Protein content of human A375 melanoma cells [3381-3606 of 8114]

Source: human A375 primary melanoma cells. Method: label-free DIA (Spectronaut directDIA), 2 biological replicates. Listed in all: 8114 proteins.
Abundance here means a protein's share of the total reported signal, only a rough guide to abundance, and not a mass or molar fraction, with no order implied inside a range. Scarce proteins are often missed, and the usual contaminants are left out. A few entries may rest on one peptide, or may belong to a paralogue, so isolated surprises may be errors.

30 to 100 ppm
Gene name	Protein id	Description
ABCC1	P33527	Multidrug resistance-associated protein 1
ACAD11	Q709F0	Acyl-CoA dehydrogenase family member 11
ACAP2	Q15057	Arf-GAP with coiled-coil, ANK repeat and PH domain-containing protein 2
ADGRV1	Q8WXG9	Adhesion G-protein coupled receptor V1
AFG2B	Q9BVQ7	ATPase family gene 2 protein homolog B
AGAP3	Q96P47	Arf-GAP with GTPase, ANK repeat and PH domain-containing protein 3
AGO2	Q9UKV8	Protein argonaute-2
AK6	Q9Y3D8	Adenylate kinase isoenzyme 6
AKAP1	Q92667	A-kinase anchor protein 1, mitochondrial
AKAP13	Q12802	A-kinase anchor protein 13
AMDHD2	Q9Y303	N-acetylglucosamine-6-phosphate deacetylase
APH1A	Q96BI3	Gamma-secretase subunit APH-1A
ARAF	P10398	Serine/threonine-protein kinase A-Raf
ARAP3	Q8WWN8	Arf-GAP with Rho-GAP domain, ANK repeat and PH domain-containing protein 3
ARFGEF1	Q9Y6D6	Brefeldin A-inhibited guanine nucleotide-exchange protein 1
ARHGDIB	P52566	Rho GDP-dissociation inhibitor 2
ARHGEF11	O15085	Rho guanine nucleotide exchange factor 11
ARIH1	Q9Y4X5	E3 ubiquitin-protein ligase ARIH1
ARIH2	O95376	E3 ubiquitin-protein ligase ARIH2
ARMC8	Q8IUR7	Armadillo repeat-containing protein 8
ASCC3	Q8N3C0	Activating signal cointegrator 1 complex subunit 3
ATM	Q13315	Serine-protein kinase ATM
ATPAF1	Q5TC12	ATP synthase mitochondrial F1 complex assembly factor 1
ATXN7L3B	Q96GX2	Ataxin-7-like protein 3B
B4GALT7	Q9UBV7	Beta-1,4-galactosyltransferase 7
BAIAP2L1	Q9UHR4	BAR/IMD domain-containing adapter protein 2-like 1
BAZ1B	Q9UIG0	Tyrosine-protein kinase BAZ1B
BCKDHB	P21953	2-oxoisovalerate dehydrogenase subunit beta, mitochondrial
BCR	P11274	Breakpoint cluster region protein
BIRC6	Q9NR09	Dual E2 ubiquitin-conjugating enzyme/E3 ubiquitin-protein ligase BIRC6
BNIP1	Q12981	Vesicle transport protein SEC20
BOD1	Q96IK1	Biorientation of chromosomes in cell division protein 1
C15orf40	Q8WUR7	UPF0235 protein C15orf40
C8orf82	Q6P1X6	UPF0598 protein C8orf82
CCDC9	Q9Y3X0	Coiled-coil domain-containing protein 9
CD9	P21926	CD9 antigen
CDK5RAP3	Q96JB5	CDK5 regulatory subunit-associated protein 3
CENPB	P07199	Major centromere autoantigen B
CHCHD6	Q9BRQ6	MICOS complex subunit MIC25
CHD8	Q9HCK8	Chromodomain-helicase-DNA-binding protein 8
CNOT7	Q9UIV1	CCR4-NOT transcription complex subunit 7
COG2	Q14746	Conserved oligomeric Golgi complex subunit 2
COL6A2	P12110	Collagen alpha-2(VI) chain
CREB1	P16220	Cyclic AMP-responsive element-binding protein 1
CRLF3	Q8IUI8	Cytokine receptor-like factor 3
CT45A1/CT45A3	Q5HYN5	Cancer/testis antigen family 45 member A1
DDA1	Q9BW61	DET1- and DDB1-associated protein 1
DDX24	Q9GZR7	ATP-dependent RNA helicase DDX24
DDX31	Q9H8H2	ATP-dependent DNA helicase DDX31
DGKA	P23743	Diacylglycerol kinase alpha
DHTKD1	Q96HY7	2-oxoadipate dehydrogenase complex component E1
DNAJA4	Q8WW22	DnaJ homolog subfamily A member 4
DNAJB2	P25686	DnaJ homolog subfamily B member 2
DNM1	Q05193	Dynamin-1
DTX3L	Q8TDB6	E3 ubiquitin-protein ligase DTX3L
ECSIT	Q9BQ95	Evolutionarily conserved signaling intermediate in Toll pathway, mitochondrial
EIF1AD	Q8N9N8	Probable RNA-binding protein EIF1AD
EIF2AK4	Q9P2K8	eIF-2-alpha kinase GCN2
EIPR1	Q53HC9	EARP and GARP complex-interacting protein 1
EPHA2	P29317	Ephrin type-A receptor 2
EXOC1	Q9NV70	Exocyst complex component 1
EXOC3	O60645	Exocyst complex component 3
EXOC8	Q8IYI6	Exocyst complex component 8
FBXW9	Q5XUX1	F-box/WD repeat-containing protein 9
FERMT2	Q96AC1	Fermitin family homolog 2
FHL1	Q13642	Four and a half LIM domains protein 1
FNBP4	Q8N3X1	Formin-binding protein 4
FNTA	P49354	Protein farnesyltransferase/geranylgeranyltransferase type-1 subunit alpha
FOXK2	Q01167	Forkhead box protein K2
GATD1	Q8NB37	Glutamine amidotransferase-like class 1 domain-containing protein 1
GGA3	Q9NZ52	ADP-ribosylation factor-binding protein GGA3
GGPS1	O95749	Geranylgeranyl pyrophosphate synthase
GIT2	Q14161	ARF GTPase-activating protein GIT2
GNL2	Q13823	Nucleolar GTP-binding protein 2
GPAA1	O43292	GPI-anchor transamidase component GPAA1
GSDME	O60443	Gasdermin-E
GTF2E1	P29083	General transcription factor IIE subunit 1
H2AX	P16104	Histone H2AX
HDDC2	Q7Z4H3	5'-deoxynucleotidase HDDC2
HLA-DPA1	P20036	HLA class II histocompatibility antigen, DP alpha 1 chain
IFIT5	Q13325	Interferon-induced protein with tetratricopeptide repeats 5
IFT27	Q9BW83	Intraflagellar transport protein 27 homolog
ILVBL	A1L0T0	2-hydroxyacyl-CoA lyase 2
INTS1	Q8N201	Integrator complex subunit 1
IRAK1	P51617	Interleukin-1 receptor-associated kinase 1
KCMF1	Q9P0J7	E3 ubiquitin-protein ligase KCMF1
KIF13B	Q9NQT8	Kinesin-like protein KIF13B
KYAT3	Q6YP21	Kynurenine--oxoglutarate transaminase 3
LAMC1	P11047	Laminin subunit gamma-1
LGSN	Q5TDP6	Lengsin
LIG1	P18858	DNA ligase 1
LRRC57	Q8N9N7	Leucine-rich repeat-containing protein 57
MBLAC2	Q68D91	Acyl-coenzyme A thioesterase MBLAC2
MCAT	Q8IVS2	Malonyl-CoA-acyl carrier protein transacylase, mitochondrial
MED16	Q9Y2X0	Mediator of RNA polymerase II transcription subunit 16
MED20	Q9H944	Mediator of RNA polymerase II transcription subunit 20
MED27	Q6P2C8	Mediator of RNA polymerase II transcription subunit 27
MICAL3	Q7RTP6	[F-actin]-monooxygenase MICAL3
MINPP1	Q9UNW1	Multiple inositol polyphosphate phosphatase 1
MLF2	Q15773	Myeloid leukemia factor 2
MLH1	P40692	DNA mismatch repair protein Mlh1
MLST8	Q9BVC4	Target of rapamycin complex subunit LST8
MLYCD	O95822	Malonyl-CoA decarboxylase, mitochondrial
MMTAG2	Q9BU76	Multiple myeloma tumor-associated protein 2
MORF4L1	Q9UBU8	Mortality factor 4-like protein 1
MRC2	Q9UBG0	C-type mannose receptor 2
MRM1	Q6IN84	rRNA methyltransferase 1, mitochondrial
MRPL35	Q9NZE8	Large ribosomal subunit protein bL35m
MT-ND5	P03915	NADH-ubiquinone oxidoreductase chain 5
MTA3	Q9BTC8	Metastasis-associated protein MTA3
MTIF2	P46199	Translation initiation factor IF-2, mitochondrial
MYO5A	Q9Y4I1	Unconventional myosin-Va
MYO6	Q9UM54	Unconventional myosin-VI
MYO9B	Q13459	Unconventional myosin-IXb
NADK2	Q4G0N4	NAD kinase 2, mitochondrial
NAPRT	Q6XQN6	Nicotinate phosphoribosyltransferase
NAXD	Q8IW45	ATP-dependent (S)-NAD(P)H-hydrate dehydratase
NCLN	Q969V3	BOS complex subunit NCLN
NEDD4	P46934	E3 ubiquitin-protein ligase NEDD4
NFATC2	Q13469	Nuclear factor of activated T-cells, cytoplasmic 2
NLRX1	Q86UT6	NLR family member X1
NOL3	O60936	Nucleolar protein 3
NPC1	O15118	NPC intracellular cholesterol transporter 1
NR2C2AP	Q86WQ0	Nuclear receptor 2C2-associated protein
NT5DC1	Q5TFE4	5'-nucleotidase domain-containing protein 1
NUDT1	P36639	Oxidized purine nucleoside triphosphate hydrolase
NXT2	Q9NPJ8	NTF2-related export protein 2
OSBPL3	Q9H4L5	Oxysterol-binding protein-related protein 3
OSTC	Q9NRP0	Oligosaccharyltransferase complex subunit OSTC
OTUD4	Q01804	OTU domain-containing protein 4
OXA1L	Q15070	Mitochondrial inner membrane protein OXA1L
PBRM1	Q86U86	Protein polybromo-1
PCID2	Q5JVF3	PCI domain-containing protein 2
PCIF1	Q9H4Z3	mRNA (2'-O-methyladenosine-N(6)-)-methyltransferase
PCYOX1	Q9UHG3	Prenylcysteine oxidase 1
PDZD11	Q5EBL8	PDZ domain-containing protein 11
PHF2	O75151	Lysine-specific demethylase PHF2
PIGK	Q92643	GPI-anchor transamidase
PLCB3	Q01970	1-phosphatidylinositol 4,5-bisphosphate phosphodiesterase beta-3
PLGRKT	Q9HBL7	Plasminogen receptor (KT)
POLB	P06746	DNA polymerase beta
POLD2	P49005	DNA polymerase delta subunit 2
POLG2	Q9UHN1	DNA polymerase subunit gamma-2
POLR1D	P0DPB6	DNA-directed RNA polymerases I and III subunit RPAC2
PPIP5K2	O43314	Inositol hexakisphosphate and diphosphoinositol-pentakisphosphate kinase 2
PPP2R5C	Q13362	Serine/threonine-protein phosphatase 2A 56 kDa regulatory subunit gamma isoform
PRKAB1	Q9Y478	5'-AMP-activated protein kinase subunit beta-1
PRPSAP1	Q14558	Phosphoribosyl pyrophosphate synthase-associated protein 1
PTGES2	Q9H7Z7	Prostaglandin E synthase 2
PYGL	P06737	Glycogen phosphorylase, liver form
QSOX2	Q6ZRP7	Sulfhydryl oxidase 2
RAB11FIP5	Q9BXF6	Rab11 family-interacting protein 5
RAB3A	P20336	Ras-related protein Rab-3A
RAB4A	P20338	Ras-related protein Rab-4A
RAB9A	P51151	Ras-related protein Rab-9A
RABAC1	Q9UI14	Prenylated Rab acceptor protein 1
RABEP2	Q9H5N1	Rab GTPase-binding effector protein 2
RABGAP1	Q9Y3P9	Rab GTPase-activating protein 1
RAI14	Q9P0K7	Ankycorbin
RASA1	P20936	Ras GTPase-activating protein 1
RBM15B	Q8NDT2	Putative RNA-binding protein 15B
RBM33	Q96EV2	RNA-binding protein 33
RIDA	P52758	2-iminobutanoate/2-iminopropanoate deaminase
RIOK1	Q9BRS2	Serine/threonine-protein kinase RIO1
RIPOR1	Q6ZS17	Rho family-interacting cell polarization regulator 1
RPL37	P61927	Large ribosomal subunit protein eL37
RPP40	O75818	Ribonuclease P protein subunit p40
RPUSD2	Q8IZ73	Pseudouridylate synthase RPUSD2
RRP7A	Q9Y3A4	Ribosomal RNA-processing protein 7 homolog A
RTN3	O95197	Reticulon-3
SAMHD1	Q9Y3Z3	Deoxynucleoside triphosphate triphosphohydrolase SAMHD1
SCAMP1	O15126	Secretory carrier-associated membrane protein 1
SCLY	Q96I15	Selenocysteine lyase
SDF4	Q9BRK5	45 kDa calcium-binding protein
SEPTIN6	Q14141	Septin-6
SERF2	P84101	Small EDRK-rich factor 2
SFT2D2	O95562	Vesicle transport protein SFT2B
SHFL	Q9NUL5	Shiftless antiviral inhibitor of ribosomal frameshifting protein
SHKBP1	Q8TBC3	SH3KBP1-binding protein 1
SLC12A9	Q9BXP2	Solute carrier family 12 member 9
SLC25A12	O75746	Electrogenic aspartate/glutamate antiporter SLC25A12, mitochondrial
SLC2A3	P11169	Solute carrier family 2, facilitated glucose transporter member 3
SLC9A3	P48764	Sodium/hydrogen exchanger 3
SLIRP	Q9GZT3	SRA stem-loop-interacting RNA-binding protein, mitochondrial
SNAP29	O95721	Synaptosomal-associated protein 29
SNRNP27	Q8WVK2	U4/U6.U5 small nuclear ribonucleoprotein 27 kDa protein
SNTB1	Q13884	Beta-1-syntrophin
SNX30	Q5VWJ9	Sorting nexin-30
SNX8	Q9Y5X2	Sorting nexin-8
SOX5	P35711	Transcription factor SOX-5
SPNS1	Q9H2V7	Protein spinster homolog 1
STAT5B	P51692	Signal transducer and activator of transcription 5B
STK3	Q13188	Serine/threonine-protein kinase 3
SWAP70	Q9UH65	Switch-associated protein 70
TACC1	O75410	Transforming acidic coiled-coil-containing protein 1
TAF9	Q16594	Transcription initiation factor TFIID subunit 9
TARBP1	Q13395	tRNA (guanosine(18)-2'-O)-methyltransferase TARBP1
TBCC	Q15814	Tubulin-specific chaperone C
TBL2	Q9Y4P3	Transducin beta-like protein 2
TENM1	Q9UKZ4	Teneurin-1
THBS1	P07996	Thrombospondin-1
TM9SF1	O15321	Transmembrane 9 superfamily member 1
TMEM102	Q8N9M5	Transmembrane protein 102
TMEM123	Q8N131	Porimin
TMX3	Q96JJ7	Protein disulfide-isomerase TMX3
TOR1AIP2	Q8NFQ8	Torsin-1A-interacting protein 2
TRIP12	Q14669	E3 ubiquitin-protein ligase TRIP12
TRUB1	Q8WWH5	Pseudouridylate synthase TRUB1
TSC22D4	Q9Y3Q8	TSC22 domain family protein 4
TTI2	Q6NXR4	TELO2-interacting protein 2
UBE2G2	P60604	Ubiquitin-conjugating enzyme E2 G2
UBQLN2	Q9UHD9	Ubiquilin-2
UBR1	Q8IWV7	E3 ubiquitin-protein ligase UBR1
UNC119B	A6NIH7	Protein unc-119 homolog B
UQCR11	O14957	Cytochrome b-c1 complex subunit 10
URB1	O60287	Nucleolar pre-ribosomal-associated protein 1
USP4	Q13107	Ubiquitin carboxyl-terminal hydrolase 4
UTP20	O75691	Small subunit processome component 20 homolog
UTP25	Q68CQ4	U3 small nucleolar RNA-associated protein 25 homolog
VIRMA	Q69YN4	Protein virilizer homolog
VPS39	Q96JC1	Vam6/Vps39-like protein
VRK1	Q99986	Serine/threonine-protein kinase VRK1
WDR48	Q8TAF3	WD repeat-containing protein 48
XRCC4	Q13426	DNA repair protein XRCC4
YIPF3	Q9GZM5	Protein YIPF3
YPEL5	P62699	Protein yippee-like 5